== Proteins of whole conventionally reared Drosophila melanogaster flies [1-263 of 1844] ==

Whole adult fruit flies raised the standard way, with their normal gut microbes, were analysed by label-free data-independent acquisition mass spectrometry. They are the reference group in a study of flies kept germ-free for many generations in sterile isolators.

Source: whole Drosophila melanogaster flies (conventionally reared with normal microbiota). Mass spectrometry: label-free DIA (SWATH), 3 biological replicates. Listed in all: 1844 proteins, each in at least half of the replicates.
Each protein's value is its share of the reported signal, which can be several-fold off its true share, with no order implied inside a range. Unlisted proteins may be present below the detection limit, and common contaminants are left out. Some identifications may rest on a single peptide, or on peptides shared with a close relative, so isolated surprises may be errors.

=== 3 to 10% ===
gene name	protein
Act79B/Act57B/Act88F	Actin, larval muscle
Adh	Alcohol dehydrogenase
Mhc	Myosin heavy chain, muscle
sesB	ADP,ATP carrier protein

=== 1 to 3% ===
gene name	name
Act57B/Act88F	Actin-57B
Argk1	Arginine kinase 1
Arp2	Actin-related protein 2
ATPsynbeta	ATP synthase subunit beta, mitochondrial
blw	ATP synthase subunit alpha, mitochondrial
Cs1	Probable citrate synthase, mitochondrial
mAcon1	Aconitate hydratase, mitochondrial
Mlc2	Myosin regulatory light chain 2
RpS25	Small ribosomal subunit protein eS25
Scp1	GH15296p
SERCA	Calcium-transporting ATPase sarcoplasmic/endoplasmic reticulum type
Tm1	Tropomyosin-1, isoforms 33/34

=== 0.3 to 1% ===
gene name	protein name
Acp53Ea	Accessory gland protein Acp53Ea
Ald1	Fructose-bisphosphate aldolase
Aldh	Aldedh domain-containing protein
alphaTub84B/alphaTub84D	Tubulin alpha-1 chain
Ar1	Aldo-keto reductase 1B
Atpalpha	Sodium/potassium-transporting ATPase subunit alpha
ATPsynF	Putative ATP synthase subunit f, mitochondrial
ATPsynG	ATP synthase subunit
ATPsyngamma	ATP synthase subunit gamma, mitochondrial
beta-Spec	Spectrin beta chain
COX6B	Cytochrome c oxidase subunit
EbpII	Ejaculatory bulb-specific protein 2
eEF1alpha2/eEF1alpha1	Elongation factor 1-alpha 2
eIF3a	Eukaryotic translation initiation factor 3 subunit A
Eno	Enolase
fabp	FABP domain-containing protein
Gapdh1/Gapdh2	Glyceraldehyde-3-phosphate dehydrogenase 1
Glyp	Glycogen phosphorylase
Gpdh1	Glycerol-3-phosphate dehydrogenase [NAD(+)], cytoplasmic
GstS1	Glutathione S-transferase S1
kl-2	Male fertility factor kl2
Mdh2	Malate dehydrogenase
Mf	Mf5 protein
Mlc1	Myosin light chain alkali
Mpcp1	Phosphate carrier protein, mitochondrial
mt:CoII	Cytochrome c oxidase subunit 2
Nplp2	Neuropeptide-like 2
porin	Voltage-dependent anion-selective channel
Prm	Paramyosin, long form
Tm2	Tropomyosin-2
Ubi-p63E/RpS27A/RpL40	Polyubiquitin
up	Troponin T, skeletal muscle
UQCR-C1	Mitochondrial-processing peptidase subunit beta
UQCR-C2	AT02348p
wupA	Troponin I

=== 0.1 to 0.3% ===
gene	description
14-3-3epsilon	14-3-3 protein epsilon
Abcd3	ATP-binding cassette sub-family D member 3
Acp26Aa	Accessory gland-specific peptide 26Aa
Acp53C14b	ACP53C14B
Act88F	Actin, indirect flight muscle
Actn	Alpha-actinin, sarcomeric
Ak1	Adenylate kinase 1
alpha-KGDHC	Dihydrolipoyllysine-residue succinyltransferase component of 2-oxoglutarate dehydrogenase complex, mitochondrial
Amph	Endophilin-A
anon-WO0118547.344	Transket_pyr domain-containing protein
anon-WO0153538.36	Acetyl-CoA deacylase
AnxB9	Annexin B9
AP-1-2beta	AP complex subunit beta
apolpp	Apolipophorins
ATPCL	ATP-citrate synthase
ATPsynB	ATP synthase subunit b, mitochondrial
ATPsynCF6	ATP synthase-coupling factor 6, mitochondrial
ATPsyndelta	ATP-synt_DE_N domain-containing protein
ATPsynO	ATP synthase subunit O, mitochondrial
BEST:GH11240	5-aminoimidazole-4-carboxamide ribonucleotide formyltransferase
betaTub85D/betaTub56D	Tubulin beta-2 chain
Cam	Calmodulin
Cat	Catalase
COX4	Cytochrome c oxidase subunit 4, isoform A
COX5A	Cytochrome c oxidase subunit 5A, mitochondrial
Cpr	NADPH--cytochrome P450 reductase
Cpr49Ae	Cuticular protein 49Ae
CT18477	GH08155p
Cyp1	Peptidyl-prolyl cis-trans isomerase
Cyp4g1	Cytochrome P450 4g1
cype	COX6C domain-containing protein
Cyt-c-p	Cytochrome c-2
Cyt-c1	Cytochrome c domain-containing protein
Dmel\CG11267	10 kDa heat shock protein, mitochondrial
Dmel\CG15803	Uncharacterized protein, isoform C
Dmel\CG3609	Trans-1,2-dihydrobenzene-1,2-diol dehydrogenase
Dmel\CG5028	Iso_dh domain-containing protein
Dmel\CG6409	GH07049p
Dmel\CG7907	80 kDa nuclear cap-binding protein
Dmel\CG9297	EHD_N domain-containing protein
E3	Dihydrolipoyl dehydrogenase
EbpIII	Ejaculatory bulb-specific protein 3
eEF1alpha1	Elongation factor 1-alpha 1
eEF2	Eukaryotic translation elongation factor 2
ERp60	Protein disulfide-isomerase
ETFB	Electron transfer flavoprotein subunit beta
exu	Maternal protein exuperantia
FASN1	3-oxoacyl-[acyl-carrier-protein] reductase
Fer2LCH	Ferritin
fln	Flightin
Fum1	Fumarate hydratase
Gdh	Glutamate dehydrogenase, mitochondrial
Got2	Aspartate aminotransferase
Gs2	Glutamine synthetase 2 cytoplasmic
GstD1	Glutathione S-transferase D1
GstE9	Glutathione S transferase E9
Had1	Beta hydroxy acid dehydrogenase 1, isoform A
His2B	Histone H2B
His3.3A/His3.3B/His3	Histone H3.3A
Hsc70-4	Heat shock 70 kDa protein cognate 4
Hsp26	Heat shock protein 26
Hsp68/Hsc70-4/Hsc70-1/…	Heat shock protein 68
Hsp83	Heat shock protein 83
HspB8	SHSP domain-containing protein
Idh	Isocitrate dehydrogenase
Idh3a	Probable isocitrate dehydrogenase [NAD] subunit alpha, mitochondrial
Idh3b	Iso_dh domain-containing protein
Khc	Kinesin heavy chain
l(3)80Fj	Lethal (3) 80Fj, isoform A
Mcad	Medium-chain specific acyl-CoA dehydrogenase, mitochondrial
Mdh1	Malate dehydrogenase
Men	Malic enzyme
Mlp60A	Muscle LIM protein 1
Mpcp2	Phosphate carrier protein, mitochondrial
mt:Cyt-b	Cytochrome b
mu2	PAX-interacting protein 1
muc	Dihydrolipoyllysine-residue acetyltransferase
ND-20	Oxidored_q6 domain-containing protein
ND-23	NADH dehydrogenase (ubiquinone) 23 kDa subunit
ND-42	NADH dehydrogenase [ubiquinone] 1 alpha subcomplex subunit 10, mitochondrial
ND-49	Complex I-49kD
ND-51	NADH dehydrogenase [ubiquinone] flavoprotein 1, mitochondrial
ND-75	NADH-ubiquinone oxidoreductase 75 kDa subunit, mitochondrial
ND-B15	Complex I-B15
ND-B17.2	NADH dehydrogenase [ubiquinone] 1 alpha subcomplex subunit 12
NP15.6	Complex I-ESSS
Obp44a	Odorant-binding protein 44a, isoform A
Paics	Bifunctional phosphoribosylaminoimidazole carboxylase/phosphoribosylaminoimidazole succinocarboxamide synthetase
PCB	Pyruvate carboxylase
Pcd	Pterin-4-alpha-carbinolamine dehydratase
Pdha	Pyruvate dehydrogenase E1 component subunit alpha
Pdhb	Pyruvate dehydrogenase E1 component subunit beta, mitochondrial
Pdi	Protein disulfide-isomerase
Pgi	Glucose-6-phosphate isomerase
Pgk	Phosphoglycerate kinase
Pgm1	Phosphoglucomutase 1
PHGPx	Glutathione peroxidase
Prx2540-1	Thioredoxin domain-containing protein
Prx3	Thioredoxin-dependent peroxide reductase, mitochondrial
Pyk	Pyruvate kinase
roh	Reduction of Rh1, isoform A
RpL8	Large ribosomal subunit protein uL2
RpLP1	Large ribosomal subunit protein P1
RpLP2	Large ribosomal subunit protein P2
Rpn3	Probable 26S proteasome non-ATPase regulatory subunit 3
SdhA	Succinate dehydrogenase [ubiquinone] flavoprotein subunit, mitochondrial
SdhC	Succinate dehydrogenase cytochrome b560 subunit, mitochondrial
Sfp96F	Seminal fluid protein 96F
Shmt	Serine hydroxymethyltransferase
shot	Short stop, isoform H
smt3	Small ubiquitin-related modifier
Sod1	Superoxide dismutase [Cu-Zn]
Sodh-1	PKS_ER domain-containing protein
Spn28F	SERPIN domain-containing protein
Strn-Mlck	Stretchin-Mlck, isoform U
Tpi	Triosephosphate isomerase
TpnC41C	Troponin C, isoform 1
Tppl	Trehalose 6-phosphate phosphatase
Tps1	Glyco_transf_20 domain-containing protein
Tsf1	Transferrin
UGP	UTP--glucose-1-phosphate uridylyltransferase
Vha26	V-type proton ATPase subunit E
Vha68-1/Vha68-2	V-type proton ATPase catalytic subunit A isoform 1
Wdr81	GH12955p
zormin	Zormin, isoform J

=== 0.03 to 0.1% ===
gene	name
14-3-3zeta	14-3-3 protein zeta
Acaa	HL08109p
ACC	Acetyl-CoA carboxylase
Acp	Abhydro_lipase domain-containing protein
Acp36DE	Accessory gland protein Acp36DE
alphaCOP	Coatomer subunit alpha
anon-62BCb	BcDNA.GH11112
anon-WO0140519.58	Fatty acyl-CoA reductase
AspRS	Aspartate--tRNA ligase, cytoplasmic
ATPsynD	ATP synthase subunit d, mitochondrial
awd	Nucleoside diphosphate kinase
BEST:GH22856	4-alpha-glucanotransferase
bor	ATPase family AAA domain-containing protein 3A homolog
bt	Bent, isoform F
Cand1	Cullin-associated NEDD8-dissociated protein 1
cathD	Peptidase A1 domain-containing protein
Cbp53E	Calbindin-32
CG12138	Elongation of very long chain fatty acids protein
CG12562	Aldose 1-epimerase
CG17093	Abhydro_lipase domain-containing protein
CG45076/fau	Uncharacterized protein CG45076
CtsL1	Cathepsin L1
Dmel\CG16898	CHK domain-containing protein
Dmel\CG2233	GH20802p
Dmel\CG5023	Calponin-homology (CH) domain-containing protein
Dmel\CG7409	SHSP domain-containing protein
Dmel\CG7781	Protein quiver
Dmel\CG8086	Uncharacterized protein, isoform I
eEF5	Eukaryotic translation initiation factor 5A
Est-6	Esterase-6
Fkbp12	Peptidyl-prolyl cis-trans isomerase Fkbp12
Gapdh2	Glyceraldehyde-3-phosphate dehydrogenase 2
Gat	Transporter
glob1	GLOBIN domain-containing protein
Glys	Glycogen [starch] synthase
Gpo1	Glycerol-3-phosphate dehydrogenase
Gs1	Glutamine synthetase 1, mitochondrial
Hex-C	Phosphotransferase
His2Av	Histone H2A.v
Hsc70-3	Endoplasmic reticulum chaperone BiP
Mal-A1	Maltase A1
Mitofilin	MICOS complex subunit Mic60
Mp20	Muscle-specific protein 20
Mst57Da	Accessory gland-specific peptide 57Da
mt:CoI	Cytochrome c oxidase subunit 1
Mtpalpha	Enoyl-CoA hydratase
Nc73EF	Transket_pyr domain-containing protein
ND-18	NADH dehydrogenase [ubiquinone] iron-sulfur protein 4, mitochondrial
ND-B14.5A	Complex I-B14.5a
ND-B17	Complex I-B17
ND-MLRQ	GEO09626p1
ND-PDSW	NADH dehydrogenase [ubiquinone] 1 beta subcomplex subunit 10
Obp99c	GEO07291p1
ox	Cytochrome b-c1 complex subunit 9
Pglym78	Phosphoglycerate mutase
Phgdh	GH03305p
Prx2	Peroxiredoxin 2
Prx5	Peroxiredoxin-5
pug	C-1-tetrahydrofolate synthase, cytoplasmic
Rac1	Ras-related protein Rac1
Rack1	Small ribosomal subunit protein RACK1
ReepB	Receptor expression-enhancing protein
regucalcin	SGL domain-containing protein
RFeSP	Cytochrome b-c1 complex subunit Rieske, mitochondrial
RpL13	Large ribosomal subunit protein eL13
RpL21	60S ribosomal protein L21
RpL31	Large ribosomal subunit protein eL31
RpL9	Large ribosomal subunit protein uL6
RpLP0	Large ribosomal subunit protein uL10
RpS14a/RpS14b	Small ribosomal subunit protein uS11A
RpS15Aa	Small ribosomal subunit protein uS8A
RpS26	Small ribosomal subunit protein eS26
RpS3	Small ribosomal subunit protein uS3
RpS3A	Small ribosomal subunit protein eS1
RpS6	Small ribosomal subunit protein eS6
RpS9	Small ribosomal subunit protein uS4
scu	3-hydroxyacyl-CoA dehydrogenase type-2
sea	Citrate transport protein
Sec61alpha	Plug_translocon domain-containing protein
Sfp26Ad	HDC01001
Spn77Bb	SERPIN domain-containing protein
TpnC4	FI07231p
tsr	Cofilin/actin-depolymerizing factor homolog
UK114	RutC family protein UK114
UQCR-6.4	GEO11443p1
Vps13	Intermembrane lipid transfer protein Vps13
wal	Electron transfer flavoprotein subunit alpha

Flight-muscle proteins (myosin heavy chain, actins, tropomyosin, arginine kinase) and mitochondrial ATP synthase dominate, as expected for whole adult flies. Alcohol dehydrogenase ranks first, in line with its very high expression in fly fat body and gut. The Y-linked fertility factor kl-2, accessory gland protein Acp53Ea and ejaculatory bulb protein EbpII are prominent, so the flies appear to be males.